Peroxisomal nicotinamide adenine dinucleotide carrier (PXN) in Arabidopsis thaliana

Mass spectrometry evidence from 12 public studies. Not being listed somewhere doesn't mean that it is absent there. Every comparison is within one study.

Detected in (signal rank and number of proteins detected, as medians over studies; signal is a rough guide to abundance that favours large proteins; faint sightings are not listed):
* cell suspension culture: #1900 of 4800 (1 study)
* seed: #3300 of 7800 (1 study)
* root: #2900 of 6200 (2 studies, 2900 to 3000)
* whole plant: #3100 of 6300 (3 studies, 2800 to 4100)
* seedling: #2800 of 4600 (2 studies, 2700 to 2900)

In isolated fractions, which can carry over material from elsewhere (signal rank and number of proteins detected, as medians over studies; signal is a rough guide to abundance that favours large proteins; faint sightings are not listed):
* root, plasma membrane: #1400 of 4800 (1 study)
* seed, monosomes: #1900 of 6300 (1 study)

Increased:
* pNHP1 line vs wild type, in leaves of 28-day-old Arabidopsis thaliana plants: 1.6x (n=3)
* pNHP2 line vs wild type, in leaves of 28-day-old Arabidopsis thaliana plants: 1.5x (n=3)
* lon1-1 mutant vs wild type Col-0, in 8-day-old dark-grown seedlings of Arabidopsis thaliana: 1.7x (n=3)
* nitrogen starvation vs control with nitrogen, in atg5 knockout, in Arabidopsis thaliana plants: 1.7x (n=4)
* nitrogen starvation vs control with nitrogen, in atg8 nine-gene mutant, in Arabidopsis thaliana plants: 3.7x (n=4)

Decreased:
* Cvi-0 vs Col-0, imbibed seeds, polysomal fraction, in seeds of Arabidopsis thaliana accession Cvi-0 vs seeds of Arabidopsis thaliana accession Col-0: 3.5x (n=3)